## Gallus gallus SLC12A4, Solute carrier family 12 member 4

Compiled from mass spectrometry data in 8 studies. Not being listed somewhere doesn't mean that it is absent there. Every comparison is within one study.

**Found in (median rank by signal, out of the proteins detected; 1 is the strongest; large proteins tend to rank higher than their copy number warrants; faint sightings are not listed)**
- bursa of Fabricius (Gallus gallus with Reticuloendotheliosis virus)  rank 970 of 5600 (1 study)
- embryonic fibroblasts  rank 1000 of 2300 (1 study)
- liver  rank 1700 of 5300 (1 study)
- DT40 cells  rank 1900 of 6100 (1 study)
- chondrogenic micromass culture  rank 2200 of 5900 (1 study)
- brain  rank 3200 of 6300 (1 study)

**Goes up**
- chondrogenic micromass cultures from chicken embryonic limb bud chondroprogenitor cells; day 15 vs day 1 of chondrogenic culture: 1.8× (n=3)

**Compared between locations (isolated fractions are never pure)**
- Gallus gallus embryo cells; migrasomes (collagen) vs cell body: 2.3× higher (n=3)

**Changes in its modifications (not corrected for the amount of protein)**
- S1055 phosphorylation (A0A1D5PMQ8): chicken embryos (blastoderm); diapause (cold storage at 16 °C for about a week) vs fresh: 1.5× higher (n=3)
- S1055 phosphorylation (A0A1D5PMQ8): chicken embryos (blastoderm); 4 h incubation at 37.8 °C vs diapause: 1.6× lower (n=3)